Title: AFG3-like AAA ATPase 2 (afg3l2), Danio rerio

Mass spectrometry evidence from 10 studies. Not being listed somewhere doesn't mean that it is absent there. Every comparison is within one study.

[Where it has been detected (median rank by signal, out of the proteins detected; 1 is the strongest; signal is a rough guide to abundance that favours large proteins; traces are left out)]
- ventricle — #410 of 5000 (1 study)
- atrium — #500 of 5300 (1 study)
- embryo — #500 of 3800 (1 study)
- sperm — #650 of 4700 (1 study)
- liver — #1200 of 5200 (1 study)
- larval trunk — #1500 of 5700 (1 study)
- heart — #710 of 1200 (1 study)
- PAC2 cells — #2500 of 6400 (1 study)

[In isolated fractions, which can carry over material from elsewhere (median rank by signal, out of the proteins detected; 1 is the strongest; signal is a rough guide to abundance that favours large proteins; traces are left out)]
- retina photoreceptors, outer segments — #130 of 1000 (1 study)
- skeletal muscle, mitochondria — #170 of 1100 (1 study)

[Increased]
- deyolked whole zebrafish larvae; eif2b3 knockout vs wild type: 1.4x (n=3)